## LOC100777262 – Alpha/beta hydrolase fold-3 domain-containing protein in Glycine max

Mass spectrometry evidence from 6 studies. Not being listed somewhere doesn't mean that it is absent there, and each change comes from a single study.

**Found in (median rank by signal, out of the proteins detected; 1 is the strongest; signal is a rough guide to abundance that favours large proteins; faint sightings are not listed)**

root: #1300 of 5500 (1 study)
alternative protein food: #1400 of 4300 (1 study)
leaf: #1500 of 4500 (2 studies, 1200 to 1800)
radicle: #1300 of 3100 (1 study)
seed: #2100 of 3500 (1 study)